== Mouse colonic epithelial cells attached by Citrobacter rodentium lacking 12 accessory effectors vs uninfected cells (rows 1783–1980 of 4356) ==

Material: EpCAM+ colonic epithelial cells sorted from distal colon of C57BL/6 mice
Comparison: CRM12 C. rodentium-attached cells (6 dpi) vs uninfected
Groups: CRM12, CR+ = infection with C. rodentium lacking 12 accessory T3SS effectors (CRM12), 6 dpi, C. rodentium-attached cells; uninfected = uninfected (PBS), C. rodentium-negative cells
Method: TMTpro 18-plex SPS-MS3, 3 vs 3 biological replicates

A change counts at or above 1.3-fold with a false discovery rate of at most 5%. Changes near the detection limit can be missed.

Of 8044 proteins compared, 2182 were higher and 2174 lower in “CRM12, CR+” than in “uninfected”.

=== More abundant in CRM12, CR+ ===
Gene	Protein	Matched species	Fold change
argI	ornithine carbamoyltransferase	Citrobacter rodentium	2.8x
metE	5-methyltetrahydropteroyltriglutamate--homocysteine methyltransferase	Citrobacter rodentium	2.8x
Zfp36l1	mRNA decay activator protein ZFP36L1	Mus musculus	2.8x
Slc25a37	Mitoferrin-1	Mus musculus	2.8x
putA	Bifunctional protein PutA	Citrobacter rodentium	2.8x
acs	Acetyl-coenzyme A synthetase	Citrobacter rodentium	2.8x
B3gnt5	Lactosylceramide 1,3-N-acetyl-beta-D-glucosaminyltransferase	Mus musculus	2.8x
pduJ	Propanediol utilization protein	Citrobacter rodentium	2.8x
argT	Lysine-arginine-ornithine-binding periplasmic protein	Citrobacter rodentium	2.8x
dadA	D-amino acid dehydrogenase	Citrobacter rodentium	2.8x
H6pd	GDH/6PGL endoplasmic bifunctional protein	Mus musculus	2.8x
Tgtp2	T-cell-specific guanine nucleotide triphosphate-binding protein 2	Mus musculus	2.8x
Polr1g	DNA-directed RNA polymerase I subunit RPA34	Mus musculus	2.8x
lolB	Outer-membrane lipoprotein LolB	Citrobacter rodentium	2.8x
Tnfrsf1b	Tumor necrosis factor receptor superfamily member 1B	Mus musculus	2.8x
ROD_41161	Putative glycosyl hydrolase	Citrobacter rodentium	2.8x
maeB	NADP-dependent malic enzyme	Citrobacter rodentium	2.8x
aroG	Phospho-2-dehydro-3-deoxyheptonate aldolase	Citrobacter rodentium	2.7x
ROD_26321	Hypothetical prophage protein	Citrobacter rodentium	2.7x
oppD	Oligopeptide ABC transporter, ATP-binding protein	Citrobacter rodentium	2.7x
sra	Stationary-phase-induced ribosome-associated protein	Citrobacter rodentium	2.7x
Nus1	Dehydrodolichyl diphosphate synthase complex subunit Nus1	Mus musculus	2.7x
ROD_10921	Probable phosphatase ROD_10921	Citrobacter rodentium	2.7x
Q3TEI4	Uncharacterized protein C15orf39 homolog	Mus musculus	2.7x
mdoD	Glucans biosynthesis protein D	Citrobacter rodentium	2.7x
ROD_50351	Pyridoxal phosphate homeostasis protein	Citrobacter rodentium	2.7x
ROD_14211	Putative aldo/keto reductase	Citrobacter rodentium	2.7x
cbl	LysR-family transcriptional regulator	Citrobacter rodentium	2.7x
aspA	Aspartate ammonia-lyase	Citrobacter rodentium	2.7x
Gatm	Glycine amidinotransferase, mitochondrial	Mus musculus	2.7x
torY	Cytochrome c-type protein	Citrobacter rodentium	2.7x
Icam1	Intercellular adhesion molecule 1	Mus musculus	2.7x
ROD_47901	Putative exported protein	Citrobacter rodentium	2.7x
fur	Ferric uptake regulation protein	Citrobacter rodentium	2.7x
ROD_14951	Putative exported protein	Citrobacter rodentium	2.7x
Rdh10	Retinol dehydrogenase 10	Mus musculus	2.7x
lexA	LexA repressor	Citrobacter rodentium	2.7x
fre	NAD(P)H-flavin reductase	Citrobacter rodentium	2.7x
gshA	Glutamate--cysteine ligase	Citrobacter rodentium	2.7x
P10404	MLV-related proviral Env polyprotein	Mus musculus	2.7x
Fam3b	Protein FAM3B	Mus musculus	2.7x
potA	Spermidine/putrescine import ATP-binding protein PotA	Citrobacter rodentium	2.7x
espM2	Putative T3SS effector protein EspM2	Citrobacter rodentium	2.7x
pepN	Aminopeptidase N	Citrobacter rodentium	2.7x
Chst4	Carbohydrate sulfotransferase 4	Mus musculus	2.6x
ROD_26621	CinA-like protein	Citrobacter rodentium	2.6x
ROD_08221	ABC transporter ATP-binding protein	Citrobacter rodentium	2.6x
tgt	Queuine tRNA-ribosyltransferase	Citrobacter rodentium	2.6x
ROD_23891	Putative lipoprotein	Citrobacter rodentium	2.6x
pstB	Phosphate ABC transporter, ATP-binding protein	Citrobacter rodentium	2.6x
Gng2	Guanine nucleotide-binding protein G(I)/G(S)/G(O) subunit gamma-2	Mus musculus	2.6x
ROD_15441	Malto-oligosyltrehalose trehalohydrolase	Citrobacter rodentium	2.6x
ROD_15181	Putative aldehyde dehydrogenase	Citrobacter rodentium	2.6x
wzzB	Chain length determinant protein	Citrobacter rodentium	2.6x
ROD_18341	DUF1971 domain-containing protein	Citrobacter rodentium	2.6x
Mmp19	Matrix metalloproteinase-19	Mus musculus	2.6x
sohB	Probable protease	Citrobacter rodentium	2.6x
Zmym5	Zinc finger MYM-type protein 5	Mus musculus	2.6x
Msmo1	Methylsterol monooxygenase 1	Mus musculus	2.6x
oppB	Oligopeptide ABC transporter, permease protein	Citrobacter rodentium	2.6x
Slc28a3	Solute carrier family 28 member 3	Mus musculus	2.6x
yedD	Putative lipoprotein	Citrobacter rodentium	2.6x
proV	Glycine betaine/L-proline ABC transporter,ATP-binding protein	Citrobacter rodentium	2.6x
ribA	GTP cyclohydrolase-2	Citrobacter rodentium	2.6x
ROD_41611	Putative exported protein	Citrobacter rodentium	2.6x
Stx7	Syntaxin-7	Mus musculus	2.6x
ROD_47891	Putative membrane protein	Citrobacter rodentium	2.6x
rdoA	Stress response kinase A	Citrobacter rodentium	2.6x
Stx12	Syntaxin-12	Mus musculus	2.6x
Daglb	Diacylglycerol lipase-beta	Mus musculus	2.6x
artP	Arginine ABC transporter, ATP-binding protein	Citrobacter rodentium	2.6x
ROD_24811	ABC transporter, substrate-binding protein	Citrobacter rodentium	2.6x
Lamb3	Laminin subunit beta-3	Mus musculus	2.6x
katG	Catalase-peroxidase	Citrobacter rodentium	2.5x
ppx	Exopolyphosphatase	Citrobacter rodentium	2.5x
Jak3	Tyrosine-protein kinase JAK3	Mus musculus	2.5x
hslV	ATP-dependent protease subunit HslV	Citrobacter rodentium	2.5x
rplR	50S ribosomal protein L18	Citrobacter rodentium	2.5x
ROD_35841	GSP_synth domain-containing protein	Citrobacter rodentium	2.5x
ROD_43861	Putative oxidoreductase	Citrobacter rodentium	2.5x
ROD_03761	Putative transcriptional regulator	Citrobacter rodentium	2.5x
Fry	Protein furry homolog	Mus musculus	2.5x
Cyp2j6	Cytochrome P450 2J6	Mus musculus	2.5x
sepL	T3SS secretion switching protein SepL	Citrobacter rodentium	2.5x
hflX	GTPase HflX	Citrobacter rodentium	2.5x
ROD_27991	DUF2058 domain-containing protein	Citrobacter rodentium	2.5x
hscA	Chaperone protein HscA	Citrobacter rodentium	2.5x
nrdB	ribonucleoside-diphosphate reductase	Citrobacter rodentium	2.5x
murD	UDP-N-acetylmuramoylalanine--D-glutamate ligase	Citrobacter rodentium	2.5x
Tmem176a	Transmembrane protein 176A	Mus musculus	2.5x
Elovl1	Very long chain fatty acid elongase 1	Mus musculus	2.5x
ROD_10271	Putative CoA-binding protein	Citrobacter rodentium	2.5x
otsA	Trehalose-6-phosphate synthase	Citrobacter rodentium	2.5x
fhuE	TonB-dependent receptor for Fe(III)-coprogen Fe(III)-ferrioxamine B and Fe(III)-rhodotrulic acid	Citrobacter rodentium	2.5x
glyQ	Glycine--tRNA ligase alpha subunit	Citrobacter rodentium	2.5x
ROD_08351	ABC transporter, substrate-binding protein	Citrobacter rodentium	2.5x
thyA	Thymidylate synthase	Citrobacter rodentium	2.5x
Tarbp2	RISC-loading complex subunit TARBP2	Mus musculus	2.5x
Tf	Serotransferrin	Mus musculus	2.5x

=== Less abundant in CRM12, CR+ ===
Gene	Name	Fold change
Dync1li2	Cytoplasmic dynein 1 light intermediate chain 2	1.8x
Trim36	E3 ubiquitin-protein ligase Trim36	1.8x
Lrrc40	Leucine-rich repeat-containing protein 40	1.8x
Them4	Acyl-coenzyme A thioesterase THEM4	1.8x
Efl1	Elongation factor-like GTPase 1	1.8x
Wwp2	NEDD4-like E3 ubiquitin-protein ligase WWP2	1.8x
Itpa	Inosine triphosphate pyrophosphatase	1.8x
Mcur1	Mitochondrial calcium uniporter regulator 1	1.8x
Ccdc22	Coiled-coil domain-containing protein 22	1.8x
Pafah1b1	Platelet-activating factor acetylhydrolase IB subunit beta	1.8x
Gltp	Glycolipid transfer protein	1.8x
Prep	Prolyl endopeptidase	1.8x
Dera	Deoxyribose-phosphate aldolase	1.8x
Vps29	Vacuolar protein sorting-associated protein 29	1.8x
Ppcs	Phosphopantothenate--cysteine ligase	1.8x
Pde4dip	Myomegalin	1.8x
Tesk2	Dual specificity testis-specific protein kinase 2	1.8x
Rcbtb1	RCC1 and BTB domain-containing protein 1	1.8x
Hmga2	High mobility group protein HMGI-C	1.8x
Mapkapk3	MAP kinase-activated protein kinase 3	1.8x
Rnf181	E3 ubiquitin-protein ligase RNF181	1.8x
Rhpn2	Rhophilin-2	1.8x
Rwdd1	RWD domain-containing protein 1	1.8x
Akt2	RAC-beta serine/threonine-protein kinase	1.8x
Pcca	Propionyl-CoA carboxylase alpha chain, mitochondrial	1.8x
Txnl1	Thioredoxin-like protein 1	1.8x
Vps26b	Vacuolar protein sorting-associated protein 26B	1.8x
Cbr4	3-oxoacyl-[acyl-carrier-protein] reductase	1.8x
Nmnat3	Nicotinamide/nicotinic acid mononucleotide adenylyltransferase 3	1.8x
Bspry	B box and SPRY domain-containing protein	1.8x
Vps52	Vacuolar protein sorting-associated protein 52 homolog	1.8x
Pacs2	Phosphofurin acidic cluster sorting protein 2	1.8x
Arpin	Arpin	1.8x
Rida	2-iminobutanoate/2-iminopropanoate deaminase	1.8x
Psme2	Proteasome activator complex subunit 2	1.7x
Acly	ATP-citrate synthase	1.7x
Fahd2a	Oxaloacetate tautomerase Fahd2a, mitochondrial	1.7x
Stk38	Serine/threonine-protein kinase 38	1.7x
Hdac6	Protein deacetylase HDAC6	1.7x
Mark2	Serine/threonine-protein kinase MARK2	1.7x
Vps37a	Vacuolar protein sorting-associated protein 37A	1.7x
Slc25a51	Mitochondrial nicotinamide adenine dinucleotide transporter SLC25A51	1.7x
Dnpep	Aspartyl aminopeptidase	1.7x
Neu3	Sialidase-3	1.7x
Nubp2	Cytosolic Fe-S cluster assembly factor NUBP2	1.7x
Aldh16a1	Aldehyde dehydrogenase family 16 member A1	1.7x
Prorsd1	Prolyl-tRNA synthetase associated domain-containing protein 1	1.7x
Xrcc5	X-ray repair cross-complementing protein 5	1.7x
Sharpin	Sharpin	1.7x
Ubap1	Ubiquitin-associated protein 1	1.7x
Park7	Parkinson disease protein 7 homolog	1.7x
Pkn1	Serine/threonine-protein kinase N1	1.7x
Ngef	Ephexin-1	1.7x
Eif1b	Eukaryotic translation initiation factor 1b	1.7x
Tnip1	TNFAIP3-interacting protein 1	1.7x
Tank	TRAF family member-associated NF-kappa-B activator	1.7x
Ranbp1	Ran-specific GTPase-activating protein	1.7x
Mapk10	Mitogen-activated protein kinase 10	1.7x
Rab28	Ras-related protein Rab-28	1.7x
Tuft1	Tuftelin	1.7x
Rybp	RING1 and YY1-binding protein	1.7x
Glyctk	Glycerate kinase	1.7x
Gba2	Non-lysosomal glucosylceramidase	1.7x
Gmppb	Mannose-1-phosphate guanylyltransferase catalytic subunit beta	1.7x
Nek7	Serine/threonine-protein kinase Nek7	1.7x
Mief1	Mitochondrial dynamics protein MID51	1.7x
Ifit1	Antiviral innate immune response effector IFIT1	1.7x
Etfdh	Electron transfer flavoprotein-ubiquinone oxidoreductase, mitochondrial	1.7x
Dbnl	Drebrin-like protein	1.7x
Ppp6r1	Serine/threonine-protein phosphatase 6 regulatory subunit 1	1.7x
Ppp1r13l	RelA-associated inhibitor	1.7x
Stip1	Stress-induced-phosphoprotein 1	1.7x
Smyd5	Protein-lysine N-trimethyltransferase SMYD5	1.7x
Ciao1	Probable cytosolic iron-sulfur protein assembly protein CIAO1	1.7x
Gstz1	Maleylacetoacetate isomerase	1.7x
Polg2	DNA polymerase subunit gamma-2	1.7x
Ap3s1	AP-3 complex subunit sigma-1	1.7x
Bphl	Serine hydrolase BPHL	1.7x
Aldh4a1	Delta-1-pyrroline-5-carboxylate dehydrogenase, mitochondrial	1.7x
Dpysl2	Dihydropyrimidinase-related protein 2	1.7x
Nipsnap1	Protein NipSnap homolog 1	1.7x
Eno1	Alpha-enolase	1.7x
Rps12	Small ribosomal subunit protein eS12	1.7x
Ccs	Copper chaperone for superoxide dismutase	1.7x
Rps6ka3	Ribosomal protein S6 kinase alpha-3	1.7x
Acaa2	3-ketoacyl-CoA thiolase, mitochondrial	1.7x
Map2k7	Dual specificity mitogen-activated protein kinase kinase 7	1.7x
Acad8	Isobutyryl-CoA dehydrogenase, mitochondrial	1.7x
Thap4	Peroxynitrite isomerase THAP4	1.7x
Rptor	Regulatory-associated protein of mTOR	1.7x
Vps54	Vacuolar protein sorting-associated protein 54	1.7x
Zfyve19	Abscission/NoCut checkpoint regulator	1.7x
Ano10	Anoctamin-10	1.7x
L2hgdh	L-2-hydroxyglutarate dehydrogenase, mitochondrial	1.7x
Glod4	Glyoxalase domain-containing protein 4	1.7x
Sec24a	Protein transport protein Sec24A	1.7x
Manba	Beta-mannosidase	1.7x
Pgap4	GPI-N-acetylgalactosamine transferase PGAP4	1.7x
Mtmr6	Phosphatidylinositol-3,5-bisphosphate 3-phosphatase MTMR6	1.7x